**Arabidopsis thaliana ADT2, Arogenate dehydratase/prephenate dehydratase 2, chloroplastic**

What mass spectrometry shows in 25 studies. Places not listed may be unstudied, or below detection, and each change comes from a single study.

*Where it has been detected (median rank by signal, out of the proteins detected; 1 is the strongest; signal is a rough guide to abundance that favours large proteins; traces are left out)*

seedling	no. 2200 of 6100 (5 studies, 970 to 3600)
cultured cells	no. 2200 of 5100 (2 studies, 1400 to 2900)
mature pollen	no. 2100 of 3700 (1 study)
root	no. 3000 of 6600 (5 studies, 2000 to 5200)
shoot	no. 2900 of 6000 (3 studies, 1300 to 3600)
whole plant	no. 2600 of 4600 (5 studies, 1500 to 3000)
seed	no. 3400 of 7800 (1 study)
leaf	no. 2600 of 4300 (1 study)
cell suspension culture	no. 2800 of 4800 (1 study)

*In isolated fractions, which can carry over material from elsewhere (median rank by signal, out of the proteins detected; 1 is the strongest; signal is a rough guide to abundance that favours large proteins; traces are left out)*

cell suspension culture, soluble fraction	no. 1700 of 6000 (1 study)

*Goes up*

lhy cca1 mutant vs wild type, both at 15 min twilight, in rosettes of Arabidopsis thaliana Col-0 plants grown in 12 h light/12 h dark: 2× (n=4)
imbibed (48 h) vs after-ripened seeds, monosomal fraction, in seeds of Arabidopsis thaliana accession Col-0: 3.1× (n=3)

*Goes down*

carbon starvation vs control with carbon, in atg5 knockout, in Arabidopsis thaliana plants: 2.1× (n=4)
carbon starvation vs control with carbon, in atg7 knockout, in Arabidopsis thaliana plants: 2× (n=4)
carbon starvation vs control with carbon, in atg8 nine-gene mutant, in Arabidopsis thaliana plants: 1.8× (n=4)

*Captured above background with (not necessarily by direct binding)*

GFP-FREE1 pull-down vs GFP alone, in anti-GFP pull-downs from Arabidopsis thaliana seedlings: quantified only in GFP-FREE1 (n=3)